Ica1 – Islet cell autoantigen 1 in Rattus norvegicus

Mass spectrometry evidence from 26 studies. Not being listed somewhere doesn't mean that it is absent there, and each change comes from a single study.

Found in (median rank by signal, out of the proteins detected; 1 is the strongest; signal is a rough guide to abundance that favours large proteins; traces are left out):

neurointermediate lobe of pituitary; #1400 of 7400 (2 studies, 1000 to 1800)
INS-1 832/13 cells; #1100 of 3200 (1 study)
hippocampus; #1900 of 6800 (4 studies, 1700 to 3700)
INS-1E cells; #2400 of 10000 (1 study)
lateral septum; #1500 of 3800 (1 study)
PC12 cells; #1100 of 1900 (1 study)
medial prefrontal cortex; #2000 of 4500 (1 study)
right atrium; #2300 of 5700 (1 study)
prostate; #1900 of 3900 (1 study)
nucleus accumbens; #2600 of 5900 (2 studies, 2200 to 3100)
left atrium; #2600 of 5600 (1 study)
INS-1 cells; #2500 of 5000 (1 study)
frontal cortex; #2900 of 5800 (2 studies)
cultured neuronal cells; #3300 of 6300 (1 study)
medial amygdala; #2800 of 4500 (1 study)
spinal cord; #3600 of 6000 (2 studies, 2900 to 4400)
primitive heart tube; #4000 of 7100 (1 study)
cerebellum molecular layer; #3500 of 5100 (1 study)
cardiomyocytes; #3700 of 5500 (1 study)

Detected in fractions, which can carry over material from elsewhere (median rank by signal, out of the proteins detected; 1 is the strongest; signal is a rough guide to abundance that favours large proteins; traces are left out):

brain, synaptic vesicles; #330 of 2300 (2 studies, 300 to 350)
INS-1E cells, cytoplasm; #1400 of 6800 (1 study)

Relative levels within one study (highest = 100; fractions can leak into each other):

right atrium 100, left atrium 85
fractions of INS-1E cells: cytoplasm 100, whole 39, membranes 16, nucleus 13

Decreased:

rat PC12 cells (total cell lysate) | ATG5 knockout vs wild type | 2-fold (n=3)

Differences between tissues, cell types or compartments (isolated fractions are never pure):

Rattus norvegicus brain | synaptic vesicle fraction vs synaptosome fraction | 15-fold higher (n=3)
Rattus norvegicus INS-1E cells | cytoplasm vs total lysate | 1.7-fold higher (n=3)
Rattus norvegicus INS-1E cells | membrane fraction vs total lysate | 2.8-fold lower (n=3)
Rattus norvegicus INS-1E cells | nucleus vs total lysate | 3.1-fold lower (n=3)
heart tissue of rats | right atrium vs right ventricle | quantified only in right atrium (n=3)
Rattus norvegicus | skeletal muscle vs heart | quantified only in heart (n=8, technical repeats)